**MT2A Metallothionein-2A, Sus scrofa**

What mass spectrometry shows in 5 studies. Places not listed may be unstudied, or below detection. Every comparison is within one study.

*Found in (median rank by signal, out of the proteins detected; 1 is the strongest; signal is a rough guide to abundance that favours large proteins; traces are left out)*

* pancreas [rank 210 of 6000 (1 study)]
* liver [rank 680 of 1900 (1 study)]
* longissimus dorsi muscle [rank 2000 of 5100 (1 study)]

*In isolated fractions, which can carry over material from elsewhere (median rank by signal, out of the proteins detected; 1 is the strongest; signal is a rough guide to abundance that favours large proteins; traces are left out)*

* seminal plasma, extracellular vesicles [rank 340 of 1400 (2 studies, 260 to 420)]

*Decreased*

* 6 months vs 0 months old, large-body Lijiang pigs, in longissimus dorsi muscle of large-body Lijiang pigs: 10-fold (n=3)
* 6 months vs 0 months old, small-body Lijiang pigs, in longissimus dorsi muscle of small-body Lijiang pigs: 3.2-fold (n=3)